== Pleurotus ostreatus Similar to (PLEOSDRAFT_1041897) [A0A067NV10] ==

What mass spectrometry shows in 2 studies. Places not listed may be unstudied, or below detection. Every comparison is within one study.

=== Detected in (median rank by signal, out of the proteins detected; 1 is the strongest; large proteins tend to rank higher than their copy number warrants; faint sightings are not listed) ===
- cultured cells  #1400 of 3500 (2 studies, 910 to 1800)

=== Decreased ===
- xylose only vs glucose only as carbon source [Pleurotus ostreatus mycelium grown in submerged culture]: 2.4-fold (n=2)
- 70% glucose/30% xylose vs glucose only as carbon source [Pleurotus ostreatus mycelium grown in submerged culture]: 1.7-fold (n=2)
- 30% glucose/70% xylose vs glucose only as carbon source [Pleurotus ostreatus mycelium grown in submerged culture]: 2.4-fold (n=2)